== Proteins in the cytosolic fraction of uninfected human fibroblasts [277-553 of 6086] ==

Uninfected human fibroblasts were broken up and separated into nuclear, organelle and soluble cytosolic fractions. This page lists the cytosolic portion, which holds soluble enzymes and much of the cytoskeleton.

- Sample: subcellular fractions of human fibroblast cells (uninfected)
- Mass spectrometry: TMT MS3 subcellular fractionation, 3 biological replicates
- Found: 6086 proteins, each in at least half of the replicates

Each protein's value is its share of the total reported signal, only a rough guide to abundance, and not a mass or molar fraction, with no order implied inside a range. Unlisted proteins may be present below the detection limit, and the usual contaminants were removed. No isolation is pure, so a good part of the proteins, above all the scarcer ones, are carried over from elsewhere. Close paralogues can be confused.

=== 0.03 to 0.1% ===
gene	accession	annotated_in
ABCF1	Q8NE71	cytoplasm and nucleus
ACACA	Q13085	cytoplasm and cytosol
ACAT2	Q9BWD1	cytoplasm and cytosol
ACTR1A	P61163	cytoplasm and cytoskeleton
ACTR2	P61160	cytoplasm and cytoskeleton
ACTR3	P61158	cytoplasm and cytoskeleton
ADK	P55263	nucleus and cytoplasm
ADSS2	P30520	cytoplasm and mitochondrion
AIMP1	Q12904	nucleus and cytoplasm
AKAP12	Q02952	cytoplasm and cell cortex
AKAP13	Q12802	cytoplasm and cytosol
AKAP9	Q99996	Golgi and cytoplasm
ALDH7A1	P49419	cytoplasm and cytosol
ALDH9A1	P49189	cytoplasm and cytosol
AMPD2	Q01433	
ANP32B	Q92688	nucleus and cytoplasm
ANXA11	P50995	cytoplasm and melanosome
ANXA4	P09525	zymogen granule membrane
ANXA7	P20073	
AP1G1	O43747	Golgi and cytoplasmic vesicle
AP2B1	P63010	cell membrane and membrane
APEH	P13798	cytoplasm
APPL2	Q8NEU8	early endosome membrane and nucleus
ARFGEF1	Q9Y6D6	cytoplasm and perinuclear region
ARHGAP18	Q8N392	cytoplasm
ARHGAP35	Q9NRY4	cytoplasm and cytoskeleton
ARHGEF1	Q92888	cytoplasm and membrane
ARPC2	O15144	cytoplasm and cytoskeleton
ARPC3	O15145	cytoplasm and cytoskeleton
ASCC3	Q8N3C0	nucleus and cytoplasm
ASNS	P08243	
ATP6V1A	P38606	cytoplasm and cytosol
ATP6V1B2	P21281	apical cell membrane and melanosome
BAG3	O95817	nucleus and cytoplasm
BIRC6	Q9NR09	Golgi and endosome
BLMH	Q13867	cytoplasm and cytoplasmic granule
BLVRB	P30043	cytoplasm
BTF3	P20290	cytoplasm and nucleus
BZW1	Q7L1Q6	
CACYBP	Q9HB71	nucleus and cytoplasm
CALU	O43852	endoplasmic reticulum and Golgi
CAP2	P40123	cell membrane
CAPNS1	P04632	cytoplasm and cell membrane
CAPZA1	P52907	cytoplasm and cytoskeleton
CAPZB	P47756	cytoplasm and cytoskeleton
CEP170	Q5SW79	cytoplasm and cytoskeleton
CHORDC1	Q9UHD1	
CKAP5	Q14008	cytoplasm and cytoskeleton
CMPK1	P30085	nucleus and cytoplasm
CNBP	P62633	nucleus and cytoplasm
COPG2	Q9UBF2	cytoplasm and cytosol
COPS4	Q9BT78	cytoplasm and nucleus
CORO1C	Q9ULV4	cell membrane and cell projection
COTL1	Q14019	cytoplasm and cytoskeleton
CPNE1	Q99829	nucleus and cytoplasm
CPNE3	O75131	nucleus and cytoplasm
CTTN	Q14247	cytoplasm and cytoskeleton
CUL4B	Q13620	cytoplasm and nucleus
DBN1	Q16643	cytoplasm and cell projection
DCTN2	Q13561	cytoplasm and cytoskeleton
DDB1	Q16531	cytoplasm and nucleus
DHX15	O43143	nucleus and nucleolus
DLGAP5	Q15398	nucleus and cytoplasm
DNAJC13	O75165	early endosome and early endosome membrane
DNM1L	O00429	cytoplasm and cytosol
DNMBP	Q6XZF7	cytoplasm and Golgi
DPP3	Q9NY33	cytoplasm and cytosol
DYNC1LI1	Q9Y6G9	cytoplasm and chromosome
EEF1B2	P24534	
EEF1D	P29692	nucleus
EFTUD2	Q15029	nucleus
EHD2	Q9NZN4	cell membrane and membrane
EIF3B	P55884	cytoplasm and stress granule
EIF3C	Q99613	cytoplasm
EIF3D	O15371	cytoplasm
EIF3I	Q13347	cytoplasm
EIF4A1	P60842	cytoplasm and perinuclear region
EIF4A2	Q14240	
EIF4G2	P78344	
EIF5	P55010	cytoplasm
ELP1	O95163	cytoplasm and nucleus
EPS15	P42566	cytoplasm and cell membrane
ETF1	P62495	cytoplasm
FERMT2	Q96AC1	cytoplasm and cell cortex
FYCO1	Q9BQS8	cytoplasmic vesicle and autophagosome
GAPVD1	Q14C86	membrane and endosome
GCN1	Q92616	cytoplasm
GEMIN5	Q8TEQ6	nucleus and nucleoplasm
GLO1	Q04760	
GLRX3	O76003	cytoplasm and cytosol
GOLGA4	Q13439	cytoplasm and Golgi
GOT1	P17174	cytoplasm
GRIPAP1	Q4V328	early endosome membrane and recycling endosome membrane
GSR	P00390	mitochondrion and cytoplasm
GSS	P48637	
GSTM2	P28161	cytoplasm
GSTM3	P21266	cytoplasm
HBS1L	Q9Y450	cytoplasm
HDGF	P51858	nucleus and cytoplasm
HK2	P52789	mitochondrion and cytoplasm
HNRNPK	P61978	cytoplasm and nucleus
HNRNPU	Q00839	nucleus and chromosome
HSPA2	P54652	cytoplasm and cytoskeleton
HSPA9	P38646	mitochondrion and nucleus
HSPD1	P10809	mitochondrion
INF2	Q27J81	cytoplasm and perinuclear region
IPO7	O95373	cytoplasm and nucleus
JPT1	Q9UK76	nucleus and cytoplasm
KIF11	P52732	cytoplasm and cytoskeleton
KIF15	Q9NS87	cytoplasm and cytoskeleton
KNTC1	P50748	cytoplasm and nucleus
LMO7	Q8WWI1	
LPP	Q93052	nucleus and cytoplasm
LRRC47	Q8N1G4	
MAGED2	Q9UNF1	
MAP2K2	P36507	cytoplasm and membrane
MAPK1	P28482	cytoplasm and cytoskeleton
MARCKS	P29966	cell membrane and cytoplasm
MAT2A	P31153	
MCM2	P49736	nucleus and chromosome
MCM3	P25205	nucleus and chromosome
MCM4	P33991	nucleus and chromosome
MCM5	P33992	nucleus and chromosome
MCM6	Q14566	nucleus and chromosome
MCM7	P33993	nucleus and chromosome
MDH1	P40925	cytoplasm and cytosol
ME1	P48163	cytoplasm
METAP2	P50579	cytoplasm
MIF	P14174	secreted and cytoplasm
MTCL2	O94964	cytoplasm and cytoskeleton
MTR	Q99707	cytoplasm
MYH14	Q7Z406	
MYLK	Q15746	cytoplasm and cell projection
MYO18A	Q92614	Golgi and cytoplasm
MYO1E	Q12965	cytoplasm and cytoskeleton
MYO9B	Q13459	cytoplasm and cell cortex
NACA	E9PAV3	cytoplasm and nucleus
NAE1	Q13564	cell membrane
NANS	Q9NR45	
NAP1L4	Q99733	nucleus and cytoplasm
NCAPD2	Q15021	nucleus and cytoplasm
NFKB1	P19838	cytoplasm and nucleus
NHLRC2	Q8NBF2	cytoplasm and cytosol
NIBAN1	Q9BZQ8	cytoplasm and membrane
NPM1	P06748	nucleus and nucleolus
NSF	P46459	cytoplasm
NSFL1C	Q9UNZ2	nucleus and Golgi
NSUN2	Q08J23	nucleus and nucleolus
OGA	O60502	nucleus and cytoplasm
OPTN	Q96CV9	cytoplasm and perinuclear region
P4HB	P07237	endoplasmic reticulum and melanosome
PA2G4	Q9UQ80	cytoplasm and nucleus
PABPC1	P11940	cytoplasm and stress granule
PABPC4	Q13310	cytoplasm
PAFAH1B1	P43034	cytoplasm and cytoskeleton
PAK2	Q13177	cytoplasm and nucleus
PAPSS2	O95340	
PARP4	Q9UKK3	cytoplasm and nucleus
PCBP1	Q15365	nucleus and cytoplasm
PCBP2	Q15366	nucleus and cytoplasm
PCMT1	P22061	cytoplasm and cytosol
PDIA3	P30101	endoplasmic reticulum and melanosome
PDIA4	P13667	endoplasmic reticulum and melanosome
PDLIM5	Q96HC4	postsynaptic density and presynapse
PEBP1	P30086	cytoplasm
PEPD	P12955	
PFKL	P17858	cytoplasm
PFKM	P08237	cytoplasm
PGK2	P07205	cytoplasm
PGM2	Q96G03	cytoplasm and cytosol
PLCG1	P19174	cell projection and lamellipodium
PNP	P00491	cytoplasm
POTEF	A5A3E0	cytoplasm and cell cortex
PPM1G	O15355	cytoplasm and membrane
PPP1R7	Q15435	nucleus
PPP2R2A	P63151	
PPP5C	P53041	nucleus and cytoplasm
PPP6R3	Q5H9R7	cytoplasm and nucleus
PRDX2	P32119	cytoplasm
PRDX5	P30044	mitochondrion and cytoplasm
PRKAA1	Q13131	cytoplasm and nucleus
PRKAR1A	P10644	cell membrane
PRKCA	P17252	cytoplasm and cell membrane
PRMT5	O14744	cytoplasm and nucleus
PRPF8	Q6P2Q9	nucleus
PRRC2C	Q9Y520	cytoplasm and stress granule
PSAT1	Q9Y617	
PSMA3	P25788	cytoplasm and nucleus
PSMA4	P25789	cytoplasm and nucleus
PSMA5	P28066	cytoplasm and nucleus
PSMA6	P60900	cytoplasm and nucleus
PSMA7	O14818	cytoplasm and nucleus
PSMC4	P43686	cytoplasm and nucleus
PSMC6	P62333	cytoplasm and nucleus
PSMD11	O00231	nucleus and cytoplasm
PSMD12	O00232	
PSMD13	Q9UNM6	
PSMD14	O00487	
PSMD3	O43242	
PSMD5	Q16401	
PSME1	Q06323	
PTGR1	Q14914	cytoplasm
PTMA	P06454	nucleus
PTMS	P20962	
PXN	P49023	cytoplasm and cytoskeleton
PYGL	P06737	cytoplasm and cytosol
RAB3GAP2	Q9H2M9	cytoplasm and endoplasmic reticulum
RABEP1	Q15276	cytoplasm and early endosome
RABGAP1	Q9Y3P9	cytoplasm and cytosol
RAD23B	P54727	nucleus and cytoplasm
RANBP1	P43487	
RANBP2	P49792	nucleus and nuclear pore complex
RAP1GDS1	P52306	cytoplasm and cytosol
RHOA	P61586	cell membrane and cytoplasm
RNF213	Q63HN8	cytoplasm and cytosol
RNH1	P13489	cytoplasm and nucleus
RO60	P10155	cytoplasm
ROCK1	Q13464	cytoplasm and cytoskeleton
RPL3	P39023	nucleus and nucleolus
RPS3	P23396	cytoplasm and nucleus
RPS3A	P61247	cytoplasm and nucleus
RRM1	P23921	cytoplasm
RUVBL1	Q9Y265	nucleus and nucleoplasm
RUVBL2	Q9Y230	nucleus and nucleoplasm
S100A11	P31949	cytoplasm and nucleus
SAR1A	Q9NR31	endoplasmic reticulum and Golgi
SARS1	P49591	cytoplasm and nucleus
SCYL1	Q96KG9	cytoplasm and cytoskeleton
SEC16A	O15027	endoplasmic reticulum and Golgi
SEC23A	Q15436	cytoplasmic vesicle and copii-coated vesicle membrane
SEC23IP	Q9Y6Y8	cytoplasmic vesicle and copii-coated vesicle membrane
SEC24D	O94855	cytoplasmic vesicle and copii-coated vesicle membrane
SERPINH1	P50454	endoplasmic reticulum
SMC2	O95347	nucleus and cytoplasm
SMC4	Q9NTJ3	nucleus and cytoplasm
SMS	P52788	
SOD1	P00441	cytoplasm and nucleus
SRM	P19623	
STAT3	P40763	cytoplasm and nucleus
STRAP	Q9Y3F4	cytoplasm and nucleus
SUGT1	Q9Y2Z0	cytoplasm and nucleus
SUPT16H	Q9Y5B9	nucleus and chromosome
SWAP70	Q9UH65	cytoplasm and cell membrane
TFG	Q92734	endoplasmic reticulum
TGFB1I1	O43294	cell junction and focal adhesion
THBS1	P07996	secreted and cell surface
THOP1	P52888	cytoplasm
TJP1	Q07157	cell membrane and cell junction
TLN2	Q9Y4G6	cytoplasm and cell junction
TMOD3	Q9NYL9	cytoplasm and cytoskeleton
TNKS1BP1	Q9C0C2	nucleus and cytoplasm
TNS3	Q68CZ2	cell junction and focal adhesion
TPM1	P09493	cytoplasm and cytoskeleton
TPMT	P51580	cytoplasm
TRIM28	Q13263	nucleus
TTLL12	Q14166	cytoplasm and midbody
TUBA4A	P68366	cytoplasm and cytoskeleton
TWF1	Q12792	cytoplasm and cytoskeleton
TXNL1	O43396	cytoplasm and nucleus
UBE2N	P61088	nucleus and cytoplasm
UBE2O	Q9C0C9	cytoplasm and nucleus
UPF1	Q92900	cytoplasm and p-body
USO1	O60763	cytoplasm and cytosol
USP15	Q9Y4E8	cytoplasm and nucleus
UTRN	P46939	postsynaptic cell membrane and cytoplasm
VARS1	P26640	
VCPIP1	Q96JH7	nucleus and cytoplasm
VPS4B	O75351	late endosome membrane
WASHC2A	Q641Q2	early endosome membrane and cell membrane
WDR44	Q5JSH3	cytoplasm and cytosol
WNK1	Q9H4A3	cytoplasm and nucleus
XPOT	O43592	nucleus and cytoplasm
XRCC5	P13010	nucleus and nucleolus
XRCC6	P12956	nucleus and chromosome
YWHAB	P31946	cytoplasm and melanosome
YWHAH	Q04917	
ZFYVE16	Q7Z3T8	cytoplasm and early endosome membrane